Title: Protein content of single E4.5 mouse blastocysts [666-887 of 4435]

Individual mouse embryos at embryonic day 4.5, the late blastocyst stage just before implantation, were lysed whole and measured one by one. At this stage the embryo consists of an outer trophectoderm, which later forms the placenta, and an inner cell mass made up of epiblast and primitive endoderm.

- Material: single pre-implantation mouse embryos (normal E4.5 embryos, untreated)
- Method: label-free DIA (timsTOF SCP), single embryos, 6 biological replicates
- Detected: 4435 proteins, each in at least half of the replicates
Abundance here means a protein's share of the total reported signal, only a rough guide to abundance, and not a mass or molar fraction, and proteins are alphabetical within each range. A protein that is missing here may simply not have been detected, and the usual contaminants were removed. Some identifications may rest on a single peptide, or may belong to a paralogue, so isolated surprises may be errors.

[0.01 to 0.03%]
- Aass
- Acads
- Acin1
- Acsf2
- Acta1
- Adh1
- Afg3l2
- Aimp1
- Akap12
- Aldh18a1
- Alpl
- Amt
- Anxa4
- Ap2a2
- Apex1
- Apmap
- Arglu1
- Atp5mk
- Atp6v1e1
- Atxn2l
- Bpgm
- Calr
- Cars1
- Cbr1
- Cct4
- Cdc5l
- Cdh1
- Cgn
- Chchd3
- Chd7
- Chmp4b
- Clta
- Copa
- Cops8
- Cox17
- Cpsf6
- Creg1
- Crk
- Ctsa
- Ctsd
- Dbnl
- Ddi2
- Ddt
- Ddx21
- Ddx46
- Dhx15
- Dhx9
- Dnajc7
- Dpp7
- Dtymk
- Dut
- Ehd1
- Eif2s2
- Eif3d
- Eif3g
- Eif4h
- Emd
- Enah
- Enpep
- Eny2
- Epb41l2
- Exosc4
- Fbxo6
- Fdps
- Fip1l1
- Fkbp1a
- Ftsj3
- G3bp2
- G6pdx
- Gata3
- Gatd3
- Ggct
- Glod4
- Glrx3
- Gmfb
- Gnb1/Gnb2
- Gpi
- Gprc5a
- Gps1
- Gstp1
- H2ac4/H2ac6/H2ac7/…
- Hdlbp
- Hip1
- Hmgb1
- Hnrnph3
- Hsd17b10
- Hsd17b8
- Iars2
- Idh3g
- Imp3
- Kgd4
- Lamtor1
- Lars1
- Lin7c
- Lonp1
- Lsm2
- Lsm6
- Mccc2
- Mcm4
- Mcm6
- Mpp1
- Mrpl12
- Mtdh
- Mthfd1l
- Naga
- Ndufb10
- Ndufb11
- Ndufb5
- Necap2
- Nedd8
- Nfyc
- Nsf
- Nsun2
- Numa1
- Nup214
- Nup85
- Nxf7
- Ociad1
- Ola1
- Pafah1b3
- Paip2b
- Park7
- Pck2
- Pdia4
- Pdzk1
- Pgm1
- Pgm3
- Pgrmc2
- Pld3
- Pnp
- Polr2a
- Polr2f
- Polr2k
- Ppib
- Prdx6
- Prep
- Prpf4
- Prpf40a
- Prxl2a
- Psip1
- Psma3
- Psmb5
- Psmc1
- Psmc5
- Psmd11
- Psmd12
- Psmd13
- Psmd6
- Psmd8
- Psmd9
- Rab1a
- Rab2a
- Rab33b
- Raly
- Rbbp4
- Rbm17
- Rbm25
- Rbm39
- Rcc1
- Rmdn3
- Rpl10
- Rpl14
- Rpl21
- Rpl27
- Rpl7a
- Rpn1
- Rps23
- Rrbp1
- Rtn4
- Ryr3
- S100a11
- Safb
- Sar1a
- Sart3
- Satb1
- Sdc4
- Septin11
- Sf3a1
- Sf3a3
- Sf3b2
- Slc6a8
- Slc7a5
- Smn1
- Snrnp200
- Snrnp70
- Snw1
- Snx12
- Srsf5
- Ssbp1
- St13
- Stmn2
- Stoml2
- Strap
- Sucla2
- Supt4h1a/Supt4h1b
- Tbca
- Tfg
- Tigar
- Timm9
- Tjp1
- Tln1
- Tma7
- Tmed10
- Tollip
- Tra2b
- Trappc3
- Tsn
- Ttc1
- Ttf1
- Tubb2b
- Uchl5
- Uqcr11
- Uqcrc2
- Usp9y
- Utf1
- Vdac3
- Vps4b
- Wars1
- Wipi2
- Yars1
- Ywhah
- Zpr1